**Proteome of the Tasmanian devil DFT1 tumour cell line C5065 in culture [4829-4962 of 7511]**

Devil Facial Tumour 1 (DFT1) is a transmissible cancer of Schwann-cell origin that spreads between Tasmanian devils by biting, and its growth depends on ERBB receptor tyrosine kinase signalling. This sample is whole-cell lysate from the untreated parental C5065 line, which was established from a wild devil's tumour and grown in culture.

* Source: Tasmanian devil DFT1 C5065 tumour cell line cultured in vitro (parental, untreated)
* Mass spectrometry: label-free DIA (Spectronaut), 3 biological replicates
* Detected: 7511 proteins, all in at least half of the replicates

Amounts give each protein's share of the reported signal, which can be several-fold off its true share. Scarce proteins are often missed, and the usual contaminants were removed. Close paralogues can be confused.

{"rank": 4829, "gene": "RASAL2", "protein": "RAS protein activator like 2", "abundance (ppm)": 12, "detected in": "3/3"}
{"rank": 4830, "gene": "FRMD4A", "protein": "FERM domain containing 4A", "abundance (ppm)": 12, "detected in": "3/3"}
{"rank": 4831, "gene": "NHP2", "protein": "Ribonucloprotein", "abundance (ppm)": 12, "detected in": "3/3"}
{"rank": 4832, "gene": "OTUD5", "protein": "ubiquitinyl hydrolase 1", "abundance (ppm)": 12, "detected in": "3/3"}
{"rank": 4833, "gene": "YEATS4", "protein": "YEATS domain containing 4", "abundance (ppm)": 12, "detected in": "3/3"}
{"rank": 4834, "gene": "SCFD2", "protein": "Sec1 family domain containing 2", "abundance (ppm)": 12, "detected in": "3/3"}
{"rank": 4835, "gene": "YIF1B", "protein": "Protein YIF1", "abundance (ppm)": 12, "detected in": "3/3"}
{"rank": 4836, "gene": "BCL2", "protein": "Apoptosis regulator Bcl-2", "abundance (ppm)": 12, "detected in": "3/3"}
{"rank": 4837, "gene": "TBC1D10A", "protein": "TBC1 domain family member 10A", "abundance (ppm)": 12, "detected in": "3/3"}
{"rank": 4838, "gene": "HYAL2", "protein": "Hyaluronidase", "abundance (ppm)": 12, "detected in": "3/3"}
{"rank": 4839, "gene": "ZFYVE26", "protein": "Zinc finger FYVE domain-containing protein 26", "abundance (ppm)": 12, "detected in": "3/3"}
{"rank": 4840, "gene": "CHAF1A", "protein": "Chromatin assembly factor 1 subunit A", "abundance (ppm)": 12, "detected in": "3/3"}
{"rank": 4841, "gene": "PLEKHA8", "protein": "Pleckstrin homology domain-containing family A member 8", "abundance (ppm)": 12, "detected in": "3/3"}
{"rank": 4842, "gene": "BRMS1", "protein": "BRMS1 transcriptional repressor and anoikis regulator", "abundance (ppm)": 12, "detected in": "3/3"}
{"rank": 4843, "gene": "LOC100924752", "protein": "Cytochrome c oxidase copper chaperone COX11", "abundance (ppm)": 12, "detected in": "3/3"}
{"rank": 4844, "gene": "HKDC1", "protein": "hexokinase", "abundance (ppm)": 12, "detected in": "3/3"}
{"rank": 4845, "gene": "LOC116419411", "protein": "Peptidase M60 domain-containing protein", "abundance (ppm)": 12, "detected in": "3/3"}
{"rank": 4846, "gene": "HOMER1", "protein": "Homer scaffold protein 1", "abundance (ppm)": 12, "detected in": "3/3"}
{"rank": 4847, "gene": "SHFL", "protein": "Shiftless antiviral inhibitor of ribosomal frameshifting", "abundance (ppm)": 12, "detected in": "3/3"}
{"rank": 4848, "gene": "RCC1L", "protein": "RCC1 like", "abundance (ppm)": 12, "detected in": "3/3"}
{"rank": 4849, "gene": "P3H4", "protein": "Prolyl 3-hydroxylase family member 4 (inactive)", "abundance (ppm)": 12, "detected in": "3/3"}
{"rank": 4850, "gene": "TOR1B", "protein": "Torsin family 1 member B", "abundance (ppm)": 12, "detected in": "3/3"}
{"rank": 4851, "gene": "EFCAB14", "protein": "EF-hand calcium binding domain 14", "abundance (ppm)": 12, "detected in": "3/3"}
{"rank": 4852, "gene": "JUN", "protein": "Jun proto-oncogene, AP-1 transcription factor subunit", "abundance (ppm)": 12, "detected in": "3/3"}
{"rank": 4853, "gene": "RAB6B", "protein": "RAB6B, member RAS oncogene family", "abundance (ppm)": 12, "detected in": "3/3"}
{"rank": 4854, "gene": "NECAP1", "protein": "NECAP PHear domain-containing protein", "abundance (ppm)": 12, "detected in": "3/3"}
{"rank": 4855, "gene": "PRKDC", "protein": "DNA-dependent protein kinase catalytic subunit", "abundance (ppm)": 12, "detected in": "3/3"}
{"rank": 4856, "gene": "SPTY2D1", "protein": "Protein SPT2 homolog", "abundance (ppm)": 12, "detected in": "3/3"}
{"rank": 4857, "gene": "FNBP4", "protein": "Formin binding protein 4", "abundance (ppm)": 12, "detected in": "3/3"}
{"rank": 4858, "gene": "KCNAB2", "protein": "Voltage-gated potassium channel subunit beta-1", "abundance (ppm)": 12, "detected in": "3/3"}
{"rank": 4859, "gene": "PEAK1", "protein": "Pseudopodium enriched atypical kinase 1", "abundance (ppm)": 12, "detected in": "3/3"}
{"rank": 4860, "gene": "RPP38", "protein": "Ribonuclease P/MRP subunit p38", "abundance (ppm)": 12, "detected in": "3/3"}
{"rank": 4861, "gene": "NUDT22", "protein": "Nudix hydrolase 22", "abundance (ppm)": 12, "detected in": "3/3"}
{"rank": 4862, "gene": "HIP1R", "protein": "Huntingtin interacting protein 1 related", "abundance (ppm)": 12, "detected in": "3/3"}
{"rank": 4863, "gene": "TUT7", "protein": "RNA uridylyltransferase", "abundance (ppm)": 12, "detected in": "3/3"}
{"rank": 4864, "gene": "TRAM1", "protein": "Translocating chain-associated membrane protein", "abundance (ppm)": 12, "detected in": "3/3"}
{"rank": 4865, "gene": "SLC18B1", "protein": "Solute carrier family 18 member B1", "abundance (ppm)": 12, "detected in": "3/3"}
{"rank": 4866, "gene": "UBXN6", "protein": "UBX domain protein 6", "abundance (ppm)": 12, "detected in": "3/3"}
{"rank": 4867, "gene": "SLC37A4", "protein": "Solute carrier family 37 member 4", "abundance (ppm)": 12, "detected in": "3/3"}
{"rank": 4868, "gene": "GPR155", "protein": "G protein-coupled receptor 155", "abundance (ppm)": 12, "detected in": "3/3"}
{"rank": 4869, "gene": "PTPN2", "protein": "Tyrosine-protein phosphatase non-receptor type", "abundance (ppm)": 12, "detected in": "3/3"}
{"rank": 4870, "gene": "AFG1L", "protein": "AFG1 like ATPase", "abundance (ppm)": 12, "detected in": "3/3"}
{"rank": 4871, "gene": "SLC12A7", "protein": "Solute carrier family 12 member 7", "abundance (ppm)": 12, "detected in": "3/3"}
{"rank": 4872, "gene": "PRPF39", "protein": "Pre-mRNA processing factor 39", "abundance (ppm)": 12, "detected in": "3/3"}
{"rank": 4873, "gene": "ACSF3", "protein": "Acyl-CoA synthetase family member 3", "abundance (ppm)": 12, "detected in": "3/3"}
{"rank": 4874, "gene": "OSBPL5", "protein": "Oxysterol-binding protein", "abundance (ppm)": 12, "detected in": "3/3"}
{"rank": 4875, "gene": "CIP2A", "protein": "Cellular inhibitor of PP2A", "abundance (ppm)": 12, "detected in": "3/3"}
{"rank": 4876, "gene": "SMAD1", "protein": "Mothers against decapentaplegic homolog", "abundance (ppm)": 12, "detected in": "3/3"}
{"rank": 4877, "gene": "TMEM205", "protein": "Transmembrane protein 205", "abundance (ppm)": 12, "detected in": "3/3"}
{"rank": 4878, "gene": "PBX1", "protein": "PBX homeobox 1", "abundance (ppm)": 12, "detected in": "3/3"}
{"rank": 4879, "gene": "PHAX", "protein": "Phosphorylated adapter RNA export protein", "abundance (ppm)": 12, "detected in": "3/3"}
{"rank": 4880, "gene": "GIGYF1", "protein": "GRB10 interacting GYF protein 1", "abundance (ppm)": 12, "detected in": "3/3"}
{"rank": 4881, "gene": "LOC100915258", "protein": "Golgi pH regulator", "abundance (ppm)": 12, "detected in": "3/3"}
{"rank": 4882, "gene": "MGAT4B", "protein": "Alpha-1,3-mannosyl-glycoprotein 4-beta-N-acetylglucosaminyltransferase B", "abundance (ppm)": 12, "detected in": "3/3"}
{"rank": 4883, "gene": "IGF2BP2", "protein": "Insulin like growth factor 2 mRNA binding protein 2", "abundance (ppm)": 12, "detected in": "3/3"}
{"rank": 4884, "gene": "RCN3", "protein": "Reticulocalbin 3", "abundance (ppm)": 12, "detected in": "3/3"}
{"rank": 4885, "gene": "UBR1", "protein": "E3 ubiquitin-protein ligase", "abundance (ppm)": 12, "detected in": "3/3"}
{"rank": 4886, "gene": "A0A7N4PS66", "protein": "Transmembrane protein 260", "abundance (ppm)": 12, "detected in": "3/3"}
{"rank": 4887, "gene": "SMARCA2", "protein": "SWI/SNF related, matrix associated, actin dependent regulator of chromatin, subfamily a, member 2", "abundance (ppm)": 12, "detected in": "3/3"}
{"rank": 4888, "gene": "OGFR", "protein": "Opioid growth factor receptor (OGFr) conserved domain-containing protein", "abundance (ppm)": 12, "detected in": "3/3"}
{"rank": 4889, "gene": "NCOR2", "protein": "Nuclear receptor corepressor 2", "abundance (ppm)": 12, "detected in": "3/3"}
{"rank": 4890, "gene": "SCARB1", "protein": "Scavenger receptor class B member 1", "abundance (ppm)": 12, "detected in": "3/3"}
{"rank": 4891, "gene": "G3VDH5", "protein": "[tau protein] kinase", "abundance (ppm)": 12, "detected in": "3/3"}
{"rank": 4892, "gene": "COG4", "protein": "Conserved oligomeric Golgi complex subunit 4", "abundance (ppm)": 12, "detected in": "3/3"}
{"rank": 4893, "gene": "HMOX1", "protein": "Heme oxygenase", "abundance (ppm)": 12, "detected in": "3/3"}
{"rank": 4894, "gene": "PDGFRA", "protein": "Platelet-derived growth factor receptor alpha", "abundance (ppm)": 12, "detected in": "3/3"}
{"rank": 4895, "gene": "HOGA1", "protein": "4-hydroxy-2-oxoglutarate aldolase, mitochondrial", "abundance (ppm)": 12, "detected in": "3/3"}
{"rank": 4896, "gene": "POLR2J", "protein": "DNA-directed RNA polymerase RBP11-like dimerisation domain-containing protein", "abundance (ppm)": 12, "detected in": "3/3"}
{"rank": 4897, "gene": "CEP131", "protein": "Centrosomal protein 131", "abundance (ppm)": 12, "detected in": "3/3"}
{"rank": 4898, "gene": "VIRMA", "protein": "Vir like m6A methyltransferase associated", "abundance (ppm)": 12, "detected in": "3/3"}
{"rank": 4899, "gene": "PNISR", "protein": "PNN interacting serine and arginine rich protein", "abundance (ppm)": 12, "detected in": "3/3"}
{"rank": 4900, "gene": "ZNF292", "protein": "Zinc finger protein 292", "abundance (ppm)": 12, "detected in": "3/3"}
{"rank": 4901, "gene": "EFR3B", "protein": "EFR3 homolog B", "abundance (ppm)": 12, "detected in": "3/3"}
{"rank": 4902, "gene": "DCAF15", "protein": "DDB1 and CUL4 associated factor 15", "abundance (ppm)": 12, "detected in": "3/3"}
{"rank": 4903, "gene": "MRAS", "protein": "Muscle RAS oncogene homolog", "abundance (ppm)": 12, "detected in": "3/3"}
{"rank": 4904, "gene": "CIB1", "protein": "Calcium and integrin binding 1", "abundance (ppm)": 12, "detected in": "3/3"}
{"rank": 4905, "gene": "ZNFX1", "protein": "Zinc finger NFX1-type containing 1", "abundance (ppm)": 12, "detected in": "3/3"}
{"rank": 4906, "gene": "KIF13B", "protein": "Kinesin family member 13B", "abundance (ppm)": 12, "detected in": "3/3"}
{"rank": 4907, "gene": "PGAP1", "protein": "GPI inositol-deacylase", "abundance (ppm)": 12, "detected in": "3/3"}
{"rank": 4908, "gene": "PTPRG", "protein": "protein-tyrosine-phosphatase", "abundance (ppm)": 12, "detected in": "3/3"}
{"rank": 4909, "gene": "DEPTOR", "protein": "DEP domain containing MTOR interacting protein", "abundance (ppm)": 12, "detected in": "3/3"}
{"rank": 4910, "gene": "PEX12", "protein": "Peroxisome assembly protein 12", "abundance (ppm)": 12, "detected in": "3/3"}
{"rank": 4911, "gene": "MRPL42", "protein": "Large ribosomal subunit protein mL42", "abundance (ppm)": 12, "detected in": "3/3"}
{"rank": 4912, "gene": "DNAJC16", "protein": "DnaJ homolog subfamily C member 16", "abundance (ppm)": 12, "detected in": "3/3"}
{"rank": 4913, "gene": "RPS6KC1", "protein": "non-specific serine/threonine protein kinase", "abundance (ppm)": 12, "detected in": "3/3"}
{"rank": 4914, "gene": "RUFY1", "protein": "RUN and FYVE domain containing 1", "abundance (ppm)": 12, "detected in": "3/3"}
{"rank": 4915, "gene": "DAB2", "protein": "DAB adaptor protein 2", "abundance (ppm)": 12, "detected in": "3/3"}
{"rank": 4916, "gene": "RAD18", "protein": "RING-type E3 ubiquitin transferase", "abundance (ppm)": 12, "detected in": "3/3"}
{"rank": 4917, "gene": "C17orf75", "protein": "Chromosome 17 open reading frame 75", "abundance (ppm)": 12, "detected in": "3/3"}
{"rank": 4918, "gene": "SPG21", "protein": "SPG21 abhydrolase domain containing, maspardin", "abundance (ppm)": 12, "detected in": "3/3"}
{"rank": 4919, "gene": "NPM2", "protein": "Nucleoplasmin core domain-containing protein", "abundance (ppm)": 12, "detected in": "3/3"}
{"rank": 4920, "gene": "SECISBP2L", "protein": "SECIS binding protein 2 like", "abundance (ppm)": 12, "detected in": "3/3"}
{"rank": 4921, "gene": "IGFBP6", "protein": "Insulin like growth factor binding protein 6", "abundance (ppm)": 12, "detected in": "2/3"}
{"rank": 4922, "gene": "POLB", "protein": "DNA polymerase", "abundance (ppm)": 12, "detected in": "3/3"}
{"rank": 4923, "gene": "RIPK1", "protein": "Receptor interacting serine/threonine kinase 1", "abundance (ppm)": 12, "detected in": "3/3"}
{"rank": 4924, "gene": "PHC3", "protein": "Polyhomeotic homolog 3", "abundance (ppm)": 12, "detected in": "3/3"}
{"rank": 4925, "gene": "TMEM199", "protein": "Transmembrane protein 199", "abundance (ppm)": 12, "detected in": "3/3"}
{"rank": 4926, "gene": "TCIRG1", "protein": "V-type proton ATPase subunit a", "abundance (ppm)": 12, "detected in": "3/3"}
{"rank": 4927, "gene": "NUMBL", "protein": "Numb-like protein", "abundance (ppm)": 12, "detected in": "3/3"}
{"rank": 4928, "gene": "USF2", "protein": "Upstream transcription factor 2, c-fos interacting", "abundance (ppm)": 12, "detected in": "3/3"}
{"rank": 4929, "gene": "GTDC1", "protein": "Glycosyltransferase-like domain-containing protein 1", "abundance (ppm)": 12, "detected in": "3/3"}
{"rank": 4930, "gene": "KCMF1", "protein": "E3 ubiquitin-protein ligase KCMF1", "abundance (ppm)": 12, "detected in": "3/3"}
{"rank": 4931, "gene": "ZFYVE27", "protein": "Protrudin", "abundance (ppm)": 12, "detected in": "3/3"}
{"rank": 4932, "gene": "IKBKG", "protein": "Inhibitor of nuclear factor kappa B kinase regulatory subunit gamma", "abundance (ppm)": 12, "detected in": "3/3"}
{"rank": 4933, "gene": "PCF11", "protein": "PCF11 cleavage and polyadenylation factor subunit", "abundance (ppm)": 11, "detected in": "3/3"}
{"rank": 4934, "gene": "EBAG9", "protein": "Receptor-binding cancer antigen expressed on SiSo cells", "abundance (ppm)": 11, "detected in": "3/3"}
{"rank": 4935, "gene": "USP40", "protein": "USP domain-containing protein", "abundance (ppm)": 11, "detected in": "3/3"}
{"rank": 4936, "gene": "WBP4", "protein": "WW domain binding protein 4", "abundance (ppm)": 11, "detected in": "3/3"}
{"rank": 4937, "gene": "ITSN1", "protein": "Intersectin 1", "abundance (ppm)": 11, "detected in": "3/3"}
{"rank": 4938, "gene": "NDE1", "protein": "NudE neurodevelopment protein 1", "abundance (ppm)": 11, "detected in": "3/3"}
{"rank": 4939, "gene": "ZNG1A", "protein": "CobW C-terminal domain-containing protein", "abundance (ppm)": 11, "detected in": "3/3"}
{"rank": 4940, "gene": "PORCN", "protein": "Porcupine O-acyltransferase", "abundance (ppm)": 11, "detected in": "3/3"}
{"rank": 4941, "gene": "SASH1", "protein": "SAM and SH3 domain containing 1", "abundance (ppm)": 11, "detected in": "3/3"}
{"rank": 4942, "gene": "ATF7IP", "protein": "Activating transcription factor 7 interacting protein", "abundance (ppm)": 11, "detected in": "3/3"}
{"rank": 4943, "gene": "NAA30", "protein": "N-alpha-acetyltransferase 30, NatC catalytic subunit", "abundance (ppm)": 11, "detected in": "3/3"}
{"rank": 4944, "gene": "TIPRL", "protein": "TIP41-like protein", "abundance (ppm)": 11, "detected in": "3/3"}
{"rank": 4945, "gene": "SLBP", "protein": "Stem-loop binding protein", "abundance (ppm)": 11, "detected in": "3/3"}
{"rank": 4946, "gene": "ARAP1", "protein": "ArfGAP with RhoGAP domain, ankyrin repeat and PH domain 1", "abundance (ppm)": 11, "detected in": "3/3"}
{"rank": 4947, "gene": "NFIX", "protein": "Nuclear factor 1", "abundance (ppm)": 11, "detected in": "3/3"}
{"rank": 4948, "gene": "IQSEC1", "protein": "SEC7 domain-containing protein", "abundance (ppm)": 11, "detected in": "3/3"}
{"rank": 4949, "gene": "CCDC6", "protein": "Coiled-coil domain containing 6", "abundance (ppm)": 11, "detected in": "3/3"}
{"rank": 4950, "gene": "CDH13", "protein": "Cadherin 13", "abundance (ppm)": 11, "detected in": "3/3"}
{"rank": 4951, "gene": "VPS52", "protein": "Vacuolar protein sorting-associated protein 52 homolog", "abundance (ppm)": 11, "detected in": "3/3"}
{"rank": 4952, "gene": "MIPEP", "protein": "Mitochondrial intermediate peptidase", "abundance (ppm)": 11, "detected in": "3/3"}
{"rank": 4953, "gene": "ZFAND1", "protein": "Zinc finger AN1-type containing 1", "abundance (ppm)": 11, "detected in": "3/3"}
{"rank": 4954, "gene": "PIAS2", "protein": "Protein inhibitor of activated STAT 2", "abundance (ppm)": 11, "detected in": "3/3"}
{"rank": 4955, "gene": "SEMA3A", "protein": "Semaphorin 3A", "abundance (ppm)": 11, "detected in": "3/3"}
{"rank": 4956, "gene": "ASAP1", "protein": "ArfGAP with SH3 domain, ankyrin repeat and PH domain 1", "abundance (ppm)": 11, "detected in": "3/3"}
{"rank": 4957, "gene": "XRCC1", "protein": "X-ray repair cross complementing 1", "abundance (ppm)": 11, "detected in": "3/3"}
{"rank": 4958, "gene": "LOC100934794", "protein": "POM121 transmembrane nucleoporin C", "abundance (ppm)": 11, "detected in": "3/3"}
{"rank": 4959, "gene": "SDK1", "protein": "Sidekick cell adhesion molecule 1", "abundance (ppm)": 11, "detected in": "3/3"}
{"rank": 4960, "gene": "RIF1", "protein": "Replication timing regulatory factor 1", "abundance (ppm)": 11, "detected in": "3/3"}
{"rank": 4961, "gene": "PRKD1", "protein": "Serine/threonine-protein kinase", "abundance (ppm)": 11, "detected in": "3/3"}
{"rank": 4962, "gene": "PPT2", "protein": "Palmitoyl-protein thioesterase 2", "abundance (ppm)": 11, "detected in": "3/3"}